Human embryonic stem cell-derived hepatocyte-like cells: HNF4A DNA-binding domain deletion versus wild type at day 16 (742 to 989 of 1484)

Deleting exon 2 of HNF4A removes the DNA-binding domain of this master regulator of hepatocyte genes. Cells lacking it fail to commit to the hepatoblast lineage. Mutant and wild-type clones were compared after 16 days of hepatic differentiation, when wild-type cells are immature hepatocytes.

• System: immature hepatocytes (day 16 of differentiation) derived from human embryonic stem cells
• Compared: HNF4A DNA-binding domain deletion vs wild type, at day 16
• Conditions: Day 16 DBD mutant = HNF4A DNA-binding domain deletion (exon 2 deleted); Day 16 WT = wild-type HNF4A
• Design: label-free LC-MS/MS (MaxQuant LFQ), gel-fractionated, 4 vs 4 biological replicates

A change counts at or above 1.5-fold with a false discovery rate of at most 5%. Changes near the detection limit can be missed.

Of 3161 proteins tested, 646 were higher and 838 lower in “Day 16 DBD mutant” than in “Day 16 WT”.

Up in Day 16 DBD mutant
gene,protein name,factor
ALAD,Delta-aminolevulinic acid dehydratase,1.8-fold
TPI1,Triosephosphate isomerase,1.8-fold
MAPRE1,Microtubule-associated protein RP/EB family member 1,1.8-fold
MYH9,Myosin-9,1.8-fold
PTP4A2,Protein tyrosine phosphatase type IVA 2,1.8-fold
ESD,S-formylglutathione hydrolase,1.8-fold
NUDT2,Bis(5'-nucleosyl)-tetraphosphatase [asymmetrical],1.8-fold
SESN2,Sestrin-2,1.8-fold
GBE1,"1,4-alpha-glucan-branching enzyme",1.8-fold
RBM8A,RNA-binding protein 8A,1.8-fold
PPIL1,Peptidyl-prolyl cis-trans isomerase-like 1,1.8-fold
DDX1,ATP-dependent RNA helicase DDX1,1.8-fold
JPT2,Jupiter microtubule associated homolog 2,1.8-fold
COPS7B,COP9 signalosome complex subunit 7b,1.8-fold
EIF3F,Eukaryotic translation initiation factor 3 subunit F,1.8-fold
ACP1,Low molecular weight phosphotyrosine protein phosphatase,1.8-fold
POLR2A,DNA-directed RNA polymerase II subunit RPB1,1.8-fold
EXOC4,Exocyst complex component 4,1.8-fold
NUDT11,Diphosphoinositol polyphosphate phosphohydrolase 3-beta,1.8-fold
CSNK2A1,Casein kinase II subunit alpha,1.8-fold
CUL5,Cullin-5,1.8-fold
PCNP,PEST proteolytic signal-containing nuclear protein,1.8-fold
PSMB5,Proteasome subunit beta type-5,1.8-fold
TPRKB,EKC/KEOPS complex subunit TPRKB,1.8-fold
PAFAH1B2,Platelet-activating factor acetylhydrolase IB subunit alpha2,1.8-fold
MCM6,DNA replication licensing factor MCM6,1.8-fold
RPL24,Large ribosomal subunit protein eL24,1.8-fold
NCS1,Neuronal calcium sensor 1,1.8-fold
VPS25,Vacuolar protein-sorting-associated protein 25,1.8-fold
TDRP,Testis development-related protein,1.8-fold
HSPG2,Basement membrane-specific heparan sulfate proteoglycan core protein,1.8-fold
UBE2N,Ubiquitin-conjugating enzyme E2 N,1.8-fold
UBFD1,Ubiquitin domain-containing protein UBFD1,1.8-fold
SMAP,Small acidic protein,1.8-fold
WDR82,WD repeat-containing protein 82,1.8-fold
SH3BGRL,Adapter SH3BGRL,1.8-fold
COPS6,COP9 signalosome complex subunit 6,1.8-fold
RPS15,Small ribosomal subunit protein uS19,1.8-fold
EMC7,Endoplasmic reticulum membrane protein complex subunit 7,1.8-fold
EIF3E,Eukaryotic translation initiation factor 3 subunit E,1.8-fold
RPS24,Small ribosomal subunit protein eS24,1.8-fold
GARS1,Glycine--tRNA ligase,1.8-fold
CACYBP,Calcyclin-binding protein,1.8-fold
PSMD10,26S proteasome non-ATPase regulatory subunit 10,1.8-fold
PODXL,Podocalyxin,1.8-fold
CBR1,Carbonyl reductase [NADPH] 1,1.7-fold
RPL23A,Large ribosomal subunit protein uL23,1.7-fold
PDCD4,Programmed cell death protein 4,1.7-fold
SRP14,Signal recognition particle 14 kDa protein,1.7-fold
RPL11,Large ribosomal subunit protein uL5,1.7-fold
EIF1AD,Probable RNA-binding protein EIF1AD,1.7-fold
TNPO3,Transportin-3,1.7-fold
ACSL3,Fatty acid CoA ligase Acsl3,1.7-fold
SPAG7,Sperm-associated antigen 7,1.7-fold
DDX17,Probable ATP-dependent RNA helicase DDX17,1.7-fold
RPLP2,Large ribosomal subunit protein P2,1.7-fold
RPL35A,Large ribosomal subunit protein eL33,1.7-fold
GLO1,Lactoylglutathione lyase,1.7-fold
NT5C,"5'(3')-deoxyribonucleotidase, cytosolic type",1.7-fold
TTC9C,Tetratricopeptide repeat protein 9C,1.7-fold
LRRFIP1,Leucine-rich repeat flightless-interacting protein 1,1.7-fold
ACOT7,Cytosolic acyl coenzyme A thioester hydrolase,1.7-fold
EIF3M,Eukaryotic translation initiation factor 3 subunit M,1.7-fold
COPS3,COP9 signalosome complex subunit 3,1.7-fold
PRPF8,Pre-mRNA-processing-splicing factor 8,1.7-fold
PITPNB,Phosphatidylinositol transfer protein beta isoform,1.7-fold
TPD52L2,Tumor protein D54,1.7-fold
USP5,Ubiquitin carboxyl-terminal hydrolase 5,1.7-fold
KIF21A,Kinesin-like protein KIF21A,1.7-fold
PFDN4,Prefoldin subunit 4,1.7-fold
MCMBP,Mini-chromosome maintenance complex-binding protein,1.7-fold
SNRNP200,U5 small nuclear ribonucleoprotein 200 kDa helicase,1.7-fold
USP7,Ubiquitin carboxyl-terminal hydrolase 7,1.7-fold
AP3S1,AP-3 complex subunit sigma-1,1.7-fold
SCLY,Selenocysteine lyase,1.7-fold
EIF3B,Eukaryotic translation initiation factor 3 subunit B,1.7-fold
RPL13,Large ribosomal subunit protein eL13,1.7-fold
UBXN1,UBX domain-containing protein 1,1.7-fold
TMCO1,Calcium load-activated calcium channel,1.7-fold
OARD1,ADP-ribose glycohydrolase OARD1,1.7-fold
SBDS,Ribosome maturation protein SBDS,1.7-fold
GMFB,Glia maturation factor beta,1.7-fold
ARPC1A,Actin-related protein 2/3 complex subunit 1A,1.7-fold
DARS1,"Aspartate--tRNA ligase, cytoplasmic",1.7-fold
RPL30,Large ribosomal subunit protein eL30,1.7-fold
PALLD,Palladin,1.7-fold
PFN1,Profilin-1,1.7-fold
PDCD5,Programmed cell death protein 5,1.7-fold
WDR1,WD repeat-containing protein 1,1.7-fold
TTLL12,Tubulin--tyrosine ligase-like protein 12,1.7-fold
FAU,Ubiquitin-like FUBI-ribosomal protein eS30 fusion protein,1.7-fold
IGF2BP2,Insulin-like growth factor 2 mRNA-binding protein 2,1.7-fold
TSN,Translin,1.7-fold
OLA1,Obg-like ATPase 1,1.7-fold
IGF2BP1,Insulin-like growth factor 2 mRNA-binding protein 1,1.7-fold
RTCB,RNA-splicing ligase RtcB homolog,1.7-fold
RPS14,Small ribosomal subunit protein uS11,1.7-fold
ALCAM,CD166 antigen,1.7-fold
RPL23,Large ribosomal subunit protein uL14,1.7-fold
RUVBL2,RuvB-like 2,1.7-fold
RBBP7,Histone-binding protein RBBP7,1.7-fold
RPA1,Replication protein A 70 kDa DNA-binding subunit,1.7-fold
FBL,rRNA 2'-O-methyltransferase fibrillarin,1.7-fold
SQSTM1,Sequestosome-1,1.7-fold
ANP32E,Acidic leucine-rich nuclear phosphoprotein 32 family member E,1.7-fold
CTPS1,CTP synthase 1,1.7-fold
GGPS1,Geranylgeranyl pyrophosphate synthase,1.7-fold
SH3GLB1,Endophilin-B1,1.7-fold
UFC1,Ubiquitin-fold modifier-conjugating enzyme 1,1.7-fold
CLIC1,Chloride intracellular channel protein 1,1.7-fold
CYRIB,CYFIP-related Rac1 interactor B,1.7-fold
STK26,Serine/threonine-protein kinase 26,1.7-fold
MRE11,Double-strand break repair protein MRE11,1.7-fold
XPO7,Exportin-7,1.7-fold
RPS9,Small ribosomal subunit protein uS4,1.7-fold
UBLCP1,Ubiquitin-like domain-containing CTD phosphatase 1,1.7-fold
ATIC,Bifunctional purine biosynthesis protein ATIC,1.7-fold
SNRPF,Small nuclear ribonucleoprotein F,1.7-fold
UCHL3,Ubiquitin carboxyl-terminal hydrolase isozyme L3,1.7-fold
DR1,Protein Dr1,1.7-fold
RUFY3,Protein RUFY3,1.7-fold
FLRT3,Leucine-rich repeat transmembrane protein FLRT3,1.7-fold
HS1BP3,HCLS1-binding protein 3,1.7-fold
AIDA,"Axin interactor, dorsalization-associated protein",1.7-fold

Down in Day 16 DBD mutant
gene,protein,factor
UQCRC2,"Cytochrome b-c1 complex subunit 2, mitochondrial",2.2-fold
PLXNB2,Plexin-B2,2.2-fold
MAVS,Mitochondrial antiviral-signaling protein,2.2-fold
PEPD,Xaa-Pro dipeptidase,2.2-fold
ATP5MG,"ATP synthase F(0) complex subunit g, mitochondrial",2.2-fold
MAN2A1,Alpha-mannosidase 2,2.2-fold
PPIF,"Peptidyl-prolyl cis-trans isomerase F, mitochondrial",2.2-fold
SEPTIN10,Septin-10,2.2-fold
LDAH,Lipid droplet-associated hydrolase,2.2-fold
E7EX87,,2.2-fold
PLOD1,"Procollagen-lysine,2-oxoglutarate 5-dioxygenase 1",2.2-fold
FAM162A,Protein FAM162A,2.2-fold
ACTC1/ACTA2/ACTG2,"Actin, alpha cardiac muscle 1",2.2-fold
ERGIC1,Endoplasmic reticulum-Golgi intermediate compartment protein 1,2.2-fold
ALDH1B1,"Aldehyde dehydrogenase X, mitochondrial",2.2-fold
PMPCA,Mitochondrial-processing peptidase subunit alpha,2.1-fold
NDUFS3,"NADH dehydrogenase [ubiquinone] iron-sulfur protein 3, mitochondrial",2.1-fold
NFS1,Cysteine desulfurase,2.1-fold
MT-CO2,Cytochrome c oxidase subunit 2,2.1-fold
VDAC2,Non-selective voltage-gated ion channel VDAC2,2.1-fold
STAT3,Signal transducer and activator of transcription 3,2.1-fold
MDH2,"Malate dehydrogenase, mitochondrial",2.1-fold
PRKCSH,Glucosidase 2 subunit beta,2.1-fold
SLC25A18,Mitochondrial glutamate carrier 2,2.1-fold
ATP5F1C,"ATP synthase F(1) complex subunit gamma, mitochondrial",2.1-fold
TBRG4,FAST kinase domain-containing protein 4,2.1-fold
UQCRC1,"Cytochrome b-c1 complex subunit 1, mitochondrial",2.1-fold
ACAD9,"Complex I assembly factor ACAD9, mitochondrial",2.1-fold
GLB1,Beta-galactosidase,2.1-fold
TMBIM6,Bax inhibitor 1,2.1-fold
HIBADH,"3-hydroxyisobutyrate dehydrogenase, mitochondrial",2.1-fold
P3H1,Prolyl 3-hydroxylase 1,2.1-fold
FTH1,Ferritin heavy chain,2.1-fold
AGPS,"Alkyldihydroxyacetonephosphate synthase, peroxisomal",2.1-fold
UQCR10,Cytochrome b-c1 complex subunit 9,2.1-fold
GOT2,"Aspartate aminotransferase, mitochondrial",2.1-fold
SLC25A44,Solute carrier family 25 member 44,2.1-fold
LAMTOR5,Ragulator complex protein LAMTOR5,2.1-fold
ACSF2,"Medium-chain acyl-CoA ligase ACSF2, mitochondrial",2.1-fold
ATP5PB,"ATP synthase peripheral stalk subunit b, mitochondrial",2.1-fold
HSPD1,"60 kDa heat shock protein, mitochondrial",2.1-fold
DLST,"Dihydrolipoyllysine-residue succinyltransferase component of 2-oxoglutarate dehydrogenase complex, mitochondrial",2.1-fold
CYP51A1,Lanosterol 14-alpha demethylase,2.1-fold
B4DLN1,Mitochondrial dicarboxylate carrier,2.1-fold
TMBIM1,Protein lifeguard 3,2.1-fold
YIPF4,Protein YIPF4,2.1-fold
CLUH,Clustered mitochondria protein homolog,2.1-fold
LARS2,"Leucine--tRNA ligase, mitochondrial",2.1-fold
NDUFS2,"NADH dehydrogenase [ubiquinone] iron-sulfur protein 2, mitochondrial",2.1-fold
SPNS1,Protein spinster homolog 1,2.1-fold
RBM39,RNA-binding protein 39,2.1-fold
NDUFB7,NADH dehydrogenase [ubiquinone] 1 beta subcomplex subunit 7,2.1-fold
SLC35F6,Solute carrier family 35 member F6,2.1-fold
GATD3,"Glutamine amidotransferase-like class 1 domain-containing protein 3, mitochondrial",2-fold
ACADM,"Medium-chain specific acyl-CoA dehydrogenase, mitochondrial",2-fold
SRRM2,Serine/arginine repetitive matrix protein 2,2-fold
MAIP1,"m-AAA protease-interacting protein 1, mitochondrial",2-fold
CTSD,Cathepsin D,2-fold
RAP1B/RAP1BL,Ras-related protein Rap-1b,2-fold
TIMM17B,Mitochondrial import inner membrane translocase subunit Tim17-B,2-fold
FAM136A,Protein FAM136A,2-fold
POLDIP2,Polymerase delta-interacting protein 2,2-fold
CCDC51,Mitochondrial potassium channel,2-fold
UQCRFS1/UQCRFS1P1,"Cytochrome b-c1 complex subunit Rieske, mitochondrial",2-fold
MFSD1,Lysosomal dipeptide transporter MFSD1,2-fold
EPDR1,Mammalian ependymin-related protein 1,2-fold
SPRYD4,SPRY domain-containing protein 4,2-fold
P4HB,Protein disulfide-isomerase,2-fold
ASS1,Argininosuccinate synthase,2-fold
INF2,Inverted formin-2,2-fold
POR,NADPH--cytochrome P450 reductase,2-fold
PDIA4,Protein disulfide-isomerase A4,2-fold
COX4I1,"Cytochrome c oxidase subunit 4 isoform 1, mitochondrial",2-fold
LPCAT1,Lysophosphatidylcholine acyltransferase 1,2-fold
SELENOF,Selenoprotein F,2-fold
FH,"Fumarate hydratase, mitochondrial",2-fold
SNTB1,Beta-1-syntrophin,2-fold
GALK1,Galactokinase,2-fold
CLCC1,Chloride channel CLIC-like protein 1,2-fold
ANXA6,Annexin,2-fold
TMEM126A,Transmembrane protein 126A,2-fold
CYC1,"Cytochrome c1, heme protein, mitochondrial",2-fold
MIA2,Melanoma inhibitory activity protein 2,2-fold
MPDZ,Multiple PDZ domain protein,2-fold
GRPEL1,"GrpE protein homolog 1, mitochondrial",2-fold
NDUFAF3,NADH dehydrogenase [ubiquinone] 1 alpha subcomplex assembly factor 3,2-fold
ATP5ME,"ATP synthase F(0) complex subunit e, mitochondrial",1.9-fold
HSD17B10,3-hydroxyacyl-CoA dehydrogenase type-2,1.9-fold
SEC22B,Vesicle-trafficking protein SEC22b,1.9-fold
CLN5,Bis(monoacylglycero)phosphate synthase CLN5,1.9-fold
LMAN1,Protein ERGIC-53,1.9-fold
NUP205,Nuclear pore complex protein Nup205,1.9-fold
CLDN6,Claudin-6,1.9-fold
NUCB1,Nucleobindin-1,1.9-fold
ATP6V0D1,V-type proton ATPase subunit d 1,1.9-fold
MYL12A/MYL12B,Myosin regulatory light chain 12A,1.9-fold
MCUR1,Mitochondrial calcium uniporter regulator 1,1.9-fold
SLC25A13,"Electrogenic aspartate/glutamate antiporter SLC25A13, mitochondrial",1.9-fold
GCSH,"Glycine cleavage system H protein, mitochondrial",1.9-fold
SLC30A1,Proton-coupled zinc antiporter SLC30A1,1.9-fold
STOML2,"Stomatin-like protein 2, mitochondrial",1.9-fold
NUP188,Nucleoporin NUP188,1.9-fold
SPR,Sepiapterin reductase,1.9-fold
PDS5A,Sister chromatid cohesion protein PDS5 homolog A,1.9-fold
PMPCB,Mitochondrial-processing peptidase subunit beta,1.9-fold
NDUFB4,NADH dehydrogenase [ubiquinone] 1 beta subcomplex subunit 4,1.9-fold
UQCRQ,Cytochrome b-c1 complex subunit 8,1.9-fold
MRPS16,Small ribosomal subunit protein bS16m,1.9-fold
VCAN,Versican core protein,1.9-fold
ATP11A,Phospholipid-transporting ATPase IH,1.9-fold
MTCH1,Mitochondrial carrier homolog 1,1.9-fold
LAMC1,Laminin subunit gamma-1,1.9-fold
RAB25,Ras-related protein Rab-25,1.9-fold
BCAM,Basal cell adhesion molecule,1.9-fold
CISD2,CDGSH iron-sulfur domain-containing protein 2,1.9-fold
NFU1,"NFU1 iron-sulfur cluster scaffold homolog, mitochondrial",1.9-fold
SCCPDH,Saccharopine dehydrogenase-like oxidoreductase,1.9-fold
SDR39U1,Epimerase family protein SDR39U1,1.9-fold
BIRC6,Dual E2 ubiquitin-conjugating enzyme/E3 ubiquitin-protein ligase BIRC6,1.9-fold
NDUFV1,"NADH dehydrogenase [ubiquinone] flavoprotein 1, mitochondrial",1.9-fold
GGCX,Vitamin K-dependent gamma-carboxylase,1.9-fold
FLNB,Filamin-B,1.9-fold
FHIT,Bis(5'-adenosyl)-triphosphatase,1.9-fold
ARL8B,ADP-ribosylation factor-like protein 8B,1.9-fold